# Transcription regulator protein BACH1 (BACH1) in Homo sapiens [O14867]

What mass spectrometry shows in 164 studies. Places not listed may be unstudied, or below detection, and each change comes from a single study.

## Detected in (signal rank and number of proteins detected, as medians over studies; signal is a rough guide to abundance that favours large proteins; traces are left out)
* LPS141 cells — rank 1200 of 6600 (1 study)
* JJN-3 cells — rank 2100 of 8400 (1 study)
* NCI-H929 cells — rank 2200 of 8500 (1 study)
* fibroblasts (Homo sapiens with Murine respirovirus) — rank 2200 of 7300 (1 study)
* breast — rank 2400 of 7300 (1 study)
* AsPC-1 cells — rank 2000 of 5300 (2 studies, 1800 to 2300)
* iPSC-derived neuronal cells — rank 2500 of 7600 (1 study)
* soleus muscle — rank 2200 of 5800 (1 study)
* monocytes — rank 2000 of 3900 (1 study)
* mesangial cells — rank 2700 of 6800 (1 study)
* THP-1 macrophages — rank 2800 of 7100 (1 study)
* MD55A3 cells — rank 3000 of 7700 (1 study)
* kidney tubular epithelial cells — rank 3500 of 9200 (1 study)
* pleura — rank 2800 of 5500 (1 study)
* sperm — rank 2700 of 5000 (5 studies, 1400 to 3300)
* embryoid bodies — rank 3300 of 7200 (1 study)
* THP-1 macrophages (Homo sapiens with Vaccinia virus) — rank 3300 of 7200 (1 study)
* 2-cell embryo — rank 3000 of 6100 (1 study)
* HFFF-TERT fibroblasts (Homo sapiens with Human betaherpesvirus 5) — rank 3300 of 7000 (2 studies, 3200 to 3400)
* PSN1 cells — rank 3900 of 8900 (1 study)
* left ventricle — rank 2600 of 3800 (1 study)
* iPSC-derived neural cells — rank 3800 of 8300 (1 study)
* U937 cells — rank 3600 of 7300 (1 study)
* HEK293T cells — rank 3700 of 7600 (3 studies, 3500 to 4100)
* HFFF-TERT fibroblasts (Homo sapiens with human cytomegalovirus) — rank 3700 of 7300 (1 study)
* iPSC-derived macrophages — rank 3700 of 7200 (2 studies, 3400 to 3900)
* intermediate monocytes — rank 2800 of 4100 (1 study)
* MM.1S cells — rank 3900 of 8300 (1 study)
* urothelial cells — rank 3900 of 7500 (1 study)
* lentoid bodies — rank 4200 of 8700 (1 study)
* mesenchymal stem cells — rank 3800 of 6900 (2 studies, 3000 to 4600)
* urothelial cells (Homo sapiens with BK polyomavirus) — rank 4000 of 7500 (1 study)
* U2OS cells — rank 4000 of 7500 (4 studies, 3300 to 4400)
* A-498 cells — rank 4000 of 7400 (1 study)
* KBM-7 cells — rank 4000 of 7500 (1 study)
* foreskin fibroblasts — rank 4000 of 7200 (1 study)
* LS180 cells — rank 4900 of 11000 (1 study)
* NALM-6 cells — rank 4300 of 8100 (1 study)
* KYSE-270 cells — rank 4300 of 8300 (1 study)
* MRC-5 cells — rank 3700 of 5900 (1 study)
* bone marrow plasma cells — rank 3800 of 5900 (1 study)
* cancer cell lines — rank 4200 of 7300 (1 study)
* colon organoids — rank 4100 of 6800 (1 study)
* 1321N1 cells — rank 5100 of 11000 (1 study)
* TIG-3 cells — rank 4000 of 6700 (1 study)
* peripheral blood mononuclear cells — rank 3900 of 6300 (2 studies, 3300 to 4500)
* MRC-5 cells (Homo sapiens with Simian adenovirus Y25 with Severe acute respiratory syndrome coronavirus 2) — rank 3900 of 5900 (1 study)
* cultured breast cell line — rank 4300 of 6900 (1 study)
* PC-3 cells — rank 4500 of 7700 (2 studies, 3300 to 5800)
* tumor — rank 4100 of 6200 (1 study)
* MDA-MB-231 cells — rank 4800 of 8500 (6 studies, 2800 to 6300)
* testis — rank 4000 of 5700 (1 study)
* NCI-H1568 cells — rank 4400 of 7200 (1 study)
* N/TERT-1 keratinocytes — rank 4400 of 6900 (1 study)
* Hep3B2.1-7 cells — rank 4300 of 6600 (1 study)
* iPSC-derived endothelial cells — rank 4400 of 6700 (1 study)
* H460 cells — rank 4300 of 6500 (1 study)
* skin organoid epidermis — rank 4500 of 7100 (1 study)
* embryonic stem cells — rank 5200 of 9300 (2 studies, 4700 to 5700)
* HMC3 cells — rank 4900 of 8100 (2 studies, 4300 to 5500)
* D283 Med cells — rank 5400 of 9600 (1 study)
* HT-29 cells — rank 4600 of 6800 (1 study)
* HFFF2 cells — rank 4500 of 6700 (1 study)
* RKO cells — rank 4700 of 7100 (2 studies, 4400 to 4900)
* DAOY cells — rank 4600 of 7000 (1 study)
* induced pluripotent stem cells — rank 5100 of 8000 (4 studies, 3400 to 5600)
* MIA PaCa-2 cells — rank 4700 of 7000 (1 study)
* OCI-Ly1 cells — rank 5100 of 7900 (1 study)
* WM239A cells — rank 4800 of 7200 (1 study)
* K562 cells — rank 4900 of 7400 (8 studies, middle half 3900 to 5100)
* iPSC-derived astrocytes (Homo sapiens with JC polyomavirus) — rank 5000 of 7600 (1 study)
* head and neck squamous cell carcinoma tumor — rank 5500 of 9200 (1 study)
* SK-MEL-28 cells — rank 6000 of 11000 (1 study)
* SK-MEL-147 cells — rank 5100 of 8000 (1 study)
* Jurkat cells — rank 5100 of 7700 (1 study)
* ARPE-19 cells — rank 5300 of 8300 (1 study)
* induced neurons — rank 5200 of 8100 (2 studies, 3700 to 6800)
* HT-1080 cells — rank 5400 of 8500 (2 studies, 5000 to 5700)
* Huh7 cells — rank 5800 of 9800 (3 studies, 4100 to 6600)
* LM2 cells — rank 5000 of 7400 (1 study)
* valve interstitial cells — rank 5200 of 7600 (1 study)
* HCT116 cells — rank 5400 of 7800 (3 studies, 4800 to 6600)
* leukemic stem/progenitor cells — rank 5400 of 7800 (1 study)
* LP-1 cells — rank 5500 of 8100 (1 study)
* A431 cells — rank 5400 of 7900 (1 study)
* SNU-C5 cells — rank 5500 of 8000 (1 study)
* HepG2 cells — rank 5500 of 8200 (1 study)
* iPSC-derived neurons — rank 5600 of 8200 (2 studies, 5600 to 5700)
* SK-MEL-2 cells — rank 5600 of 8000 (1 study)
* MDA-MB-468 cells — rank 6500 of 11000 (1 study)
* SNU-C5 cells (Homo sapiens with Escherichia coli) — rank 6000 of 9100 (1 study)
* SEM cells — rank 5700 of 8100 (1 study)
* HEK293 cells — rank 6000 of 8900 (5 studies, 3600 to 6000)
* iPSC-derived cardiomyocytes — rank 6900 of 11000 (1 study)

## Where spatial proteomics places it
* nucleus — Flp-In 293 cells, U2OS cells
* cytosol (UniProt gives nucleus) — SGBS preadipocytes, iNeurons

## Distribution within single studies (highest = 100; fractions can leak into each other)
* pleura cancer cell lines 100, pancreas cancer cell lines 86, autonomic ganglia cancer cell lines 84, upper aerodigestive tract cancer cell lines 69, down to central nervous system cancer cell lines 39
* CAL-51 cells 100, MDA-MB-157 cells 90, SUM149PT cells 79, BT-20 cells 77, down to MCF7 cells 49
* SUM185PE cells 100, MDA-MB-231 cells 78, MDA-MB-453 cells 47, MDA-MB-468 cells 47, down to HCC2157 cells 31
* induced pluripotent stem cells 100, RKO cells 55, HT-29 cells 53
* Kasumi-9 cells 100, LC4-1 cells 94, DND-41 cells 90, MHH-CALL-2 cells 87, down to CCRF-SB cells 34
* AsPC-1 cells 100, PANC-1 cells 17, MIA PaCa-2 cells 12, HPAC cells 10, down to Panc 10.05 cells 5

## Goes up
* human blood outgrowth endothelial cells grown in culture | interferon gamma vs untreated | 3.7x (n=3)
* cultured human brain endothelial cells | interferon gamma vs untreated | 3.7x (n=3)
* primary normal human bronchial epithelial cells (NHBE) grown in culture | DZNep vs vehicle, SARS-CoV infected | 1.9x (n=6)
* cultured human cells | covalent PIN1 inhibitor CL41 vs DMSO | 1.4x (n=2)
* human neural stem cells differentiated in culture for 14 days vs human neural stem cells in culture | 14 days of differentiation (PBS) vs undifferentiated | 1.5x (n=3)
* human foreskin fibroblast line hFF | SBDS siRNA vs AllStars control siRNA, 2 days | 1.6x (n=3)
* human HEK293 Flp-In T-REx cells with tetracycline-induced KRAS-APEX2 fusion | KRAS G12D vs wild-type KRAS expression | 1.5x (n=3)
* human HEK293T cells | MLN4924 (2 µM, 24 h) vs DMSO | 2.7x (n=3)
* human HEK293T cells | MLN4924 vs DMSO in complete medium | 2.9x (n=4)
* human HEK293T cells | MLN4924 vs DMSO in cysteine-free medium | 2.8x (n=4)
* proliferative early-passage human IMR90 lung fibroblasts | serum starvation (0.01% FBS, 1 day) vs complete medium | 2.3x (n=3)
* H9 human embryonic stem cells differentiating into induced neurons by NGN2 induction | day 1 vs day 0 of neuronal differentiation | 1.6x (n=2)
* H9 human embryonic stem cells differentiating into induced neurons by NGN2 induction | day 2 vs day 0 of neuronal differentiation | 1.5x (n=2)
* H9 human embryonic stem cells differentiating into induced neurons by NGN2 induction | day 4 vs day 0 of neuronal differentiation | 1.3x (n=2)
* H9 human embryonic stem cells differentiating into induced neurons by NGN2 induction | day 6 vs day 0 of neuronal differentiation | 1.4x (n=2)
* human induced pluripotent stem cells differentiated into keratinocytes in culture | passage 0 vs day 17 of differentiation | 1.5x (n=5)
* immortalized human KM155C25 skeletal muscle satellite cells | differentiation day 3 (72 h) vs proliferating myoblasts (day -1) | 1.4x (n=3)
* immortalized human KM155C25 skeletal muscle satellite cells | differentiation day 4 (96 h) vs proliferating myoblasts (day -1) | 1.5x (n=3)
* human MCF7 breast cancer cells | long-term estrogen-deprived (LTED) cells in their own estrogen-free medium vs parental cells in normal medium | 2.1x (n=3)
* human MDA-MB-231 breast cancer cells | palbociclib (7 days) vs DMSO, in serum-containing medium | 1.4x (n=2)
* human NCI-H1944 lung adenocarcinoma cells | IFN-γ (24 h) vs no IFN-γ, both with PTP4A1 siRNA | 1.3x (n=3)
* human NCI-H1944 lung adenocarcinoma cells | IFN-γ (48 h) vs no IFN-γ, both with PTP4A1 siRNA | 1.5x (n=3)
* human OPM2 multiple myeloma cells | 3 nM carfilzomib (16 h) vs DMSO | 1.4x (n=3)
* human PaTu-8988T pancreatic cancer cells | 5 uM brequinar (24 h) vs DMSO | 1.4x (n=3)
* human induced pluripotent stem cell-derived retinal pigment epithelium monolayers | 12 h after enzymatic dissociation vs undissociated monolayer | 1.3x (n=3)
* in vitro differentiated human SGBS adipocytes | 10 µM TBBPA vs DMSO (8 days) | 2.4x (n=4)
* in vitro differentiated human SGBS adipocytes | 10 µM TCBPA vs DMSO (8 days) | 1.8x (n=4)
* parental human SH-SY5Y neuroblastoma cells | CDDO-Me vs untreated | 1.6x (n=3)
* human SH-SY5Y neuroblastoma cells with doxycycline-inducible ZNF746 | CDDO-Me vs untreated, in uninduced ZNF746 line | 1.7x (n=3)
* human SH-SY5Y neuroblastoma cells with doxycycline-inducible ZNF746 | CDDO-Me vs no CDDO-Me, with doxycycline-induced ZNF746 | 1.6x (n=3)
* human U1 promonocytic cells latently infected with HIV-1 | prostratin vs untreated | 1.4x (n=3)
* human U2OS cells | EL133 vs DMSO | 1.7x (n=4)
* human U2OS cells | Bardoxolone vs DMSO | 1.9x (n=4)
* human UM-Chor1 chordoma cells expressing Cas9 | TBXT-inhibiting DARPin D4 vs control DARPin E3_5, both with non-targeting sgRNA | quantified only in TBXT inhibition (n=3)

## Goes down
* human A549 lung epithelial cells | A. baumannii outer membrane vesicles (100 μg/ml, 3 h) vs PBS | 1.4x (n=5)
* primary B cells isolated from human peripheral blood and cultured | EBV infection (2 days) vs uninfected | 1.4x (n=3)
* primary B cells isolated from human peripheral blood and cultured | EBV infection (4 days) vs uninfected | 2.5x (n=3)
* primary B cells isolated from human peripheral blood and cultured | EBV infection (7 days) vs uninfected | 3x (n=3)
* primary B cells isolated from human peripheral blood and cultured | EBV infection (14 days) vs uninfected | 3.1x (n=3)
* primary B cells isolated from human peripheral blood and cultured | EBV infection (28 days) vs uninfected | 3.2x (n=3)
* surgically resected breast tissue from patients with triple-negative breast cancer | triple-negative breast tumor vs matched adjacent non-tumor tissue | 3.2x (n=9)
* primary normal human bronchial epithelial cells (NHBE) grown in culture | SARS-CoV infection vs mock, both vehicle-treated | 1.6x (n=6)
* human Calu-3 cells | SARS-CoV-2 infection (24 h) vs mock | 1.4x (n=3)
* human HEK293 cells | BI03058451 (1 µM, 24 h) vs DMSO | 1.8x (n=3)
* human HEK293 cells | cycloheximide (100 µg/ml, 24 h) vs DMSO | 1.8x (n=3)
* human HEK293 cells | CC-885 (1 µM, 24 h) vs DMSO | 1.8x (n=3)
* human KOLF2.1J iPSCs differentiated into neurons in culture | day 28 of neuronal differentiation vs undifferentiated iPSCs | 1.6x (n=5)
* human NGN3-inducible iPSC-derived neurons (NGN3m line) differentiated in culture | day 5 vs day 0 of doxycycline-induced NGN3 differentiation | quantified only in Day 0 (n=3)
* human Ff-I01 iPSCs differentiated into hepatocyte-like cells in 2D culture | day 21 of differentiation vs day 0 iPSCs | 1.6x (n=3)
* human LM3 hepatocellular carcinoma cells | MALAT1 knockdown vs negative control | quantified only in control (n=3)
* human OV231 ovarian cancer cells | wheldone (1 µM, 24 h) vs DMSO | 1.6x (n=3)
* human RPE1 cells arrested in G1 with palbociclib | palbociclib alone (enlarged) vs palbociclib plus Torin1 for 6 days | 1.8x (n=3)
* human U937 promonocytic cells | DON vs untreated | 1.7x (n=3)
* human U937 promonocytic cells | DON plus prostratin vs untreated | 1.8x (n=3)

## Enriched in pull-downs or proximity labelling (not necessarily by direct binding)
* streptavidin pull-downs of BioID-labelled proteins from human Flp-In T-REx 293 cells | PIH1D1 BioID vs EGFP BioID, with FBS | quantified only in PIH1D1 FBS (n=3)
* streptavidin pull-downs of BioID-labelled proteins from human Flp-In T-REx 293 cells | PIH1D1 BioID vs EGFP BioID, starvation | quantified only in PIH1D1 starved (n=3)
* anti-ARID1A co-immunoprecipitations from human HBLAK urothelial cells | ARID1A antibody pull-down vs IgG control | quantified only in ARID1A IP (n=3)
* streptavidin pull-downs of biotinylated proteins from human HEK293 (Flp-In T-REx) cells expressing PSMA4-miniTurbo vs streptavidin pull-downs of biotinylated proteins from human HEK293 (Flp-In T-REx) cells expressing miniTurbo alone | PSMA4-miniTurbo pull-down vs miniTurbo-only control pull-down, both untreated | 2x (n=4)
* streptavidin pull-downs from human HEK293T cells transiently expressing BirA* fusion proteins | BirA*-PHF21A pull-down vs BirA*-NLS | 4.3x (n=3)
* anti-GFP pull-downs from human HEK293T cells transiently expressing GFP-fusion proteins | GFP-TRIB3 pull-down vs GFP alone | 18x (n=3)
* anti-GFP pull-downs from human HEK293T cells transiently expressing GFP-fusion proteins | GFP-TRIB3 N-terminal deletion pull-down vs GFP alone | 7.9x (n=3)
* anti-GFP pull-downs from human HEK293T cells transiently expressing GFP-fusion proteins | GFP-TRIB3 C-terminal deletion pull-down vs GFP alone | 29x (n=3)
* streptavidin pull-downs of biotinylated proteins from human HEK293T cells expressing miniTurbo fusions | NRF2 E79Q miniTurbo pull-down vs NLS-miniTurbo control | quantified only in NRF2 E79Q (n=3)
* streptavidin pull-downs of biotinylated proteins from human HEK293T cells expressing miniTurbo fusions | MAFG miniTurbo pull-down (DMSO) vs NLS-miniTurbo control | quantified only in MAFG DMSO (n=2)
* neutravidin pull-downs of biotinylated proteins from human NB4 cells expressing BirA ligase | C/EBPα p42-BirA vs BirA alone | 3.3x (n=8)
* neutravidin pull-downs of biotinylated proteins from human NB4 cells expressing BirA ligase | C/EBPα p30-BirA vs BirA alone | 4x (n=4)
* streptavidin pull-downs from human NB4 promyelocytic leukemia cells differentiated with ATRA for 7 days | BirA-KINDLIN3 vs wild type, both with biotin | quantified only in BirA-KINDLIN3 + biotin (n=3)
* streptavidin pull-downs of APEX-biotinylated proteins from tetracycline-induced human U2OS cells under sodium arsenate stress | G3BP1-APEX vs NES-APEX pull-down, both with DMSO and arsenate stress | 8.4x (n=3)
* streptavidin pull-downs of APEX-biotinylated proteins from tetracycline-induced human U2OS cells under sodium arsenate stress | G3BP1-APEX vs NES-APEX pull-down, both with QUMA-1 and arsenate stress | 9.4x (n=4)
* anti-ARID1A co-immunoprecipitations from human UROtsa urothelial cells | ARID1A antibody pull-down vs IgG control | quantified only in ARID1A IP (n=3)
* streptavidin pull-downs of biotinylated proteins from human WM164 melanoma cells expressing TurboID | TurboID-MAFG proximity labeling vs TurboID-NLS control | 470x (n=3)

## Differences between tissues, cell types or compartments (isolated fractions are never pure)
* Homo sapiens | HT-29 cells vs iPSCs | 1.9x lower (n=3)
* Homo sapiens | RKO cells vs iPSCs | 1.8x lower (n=3)
* Homo sapiens | whole adipose tissue vs stromal vascular fraction | 1.9x higher (n=7)

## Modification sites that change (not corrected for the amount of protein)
* S196 phosphorylation (O14867): human OVCAR5 ovarian cancer cells | cisplatin for 24 h vs untreated, V5-CT45 cells | 2.1x lower (n=4)
* S364 phosphorylation (O14867): human PANC-1 pancreatic carcinoma cells | vvDD-IL2 vaccinia virus infection vs mock | 3.4x higher (n=4)
* S388 phosphorylation (O14867): human HaCaT cells | 10% serum (10 min) vs untreated | 17x lower (n=4)
* S445 phosphorylation (O14867): human 5637 bladder cancer cells | hypoxia and glucose deprivation vs normoxia and glucose-replete | 2.1x higher (n=3)
* S445 phosphorylation (O14867): human RPE1 epithelial cells | DYRK1B-SFB overexpression (doxycycline, 36 h) vs DYRK1B control line | 1.8x higher (n=2)
* S445 phosphorylation (O14867): human RPE-1 retinal pigment epithelial cells | DYRK1A(WT)-SFB overexpression vs parental | 2.3x higher (n=4)
* S445 phosphorylation (O14867): human RPE-1 retinal pigment epithelial cells | kinase-dead DYRK1A(K188R)-SFB vs wild-type DYRK1A-SFB overexpression | 2.3x lower (n=4)
* S445 phosphorylation (O14867): human U251 glioblastoma cells | 10 µM ALGERNON (72 h) vs untreated | 1.6x lower (n=4)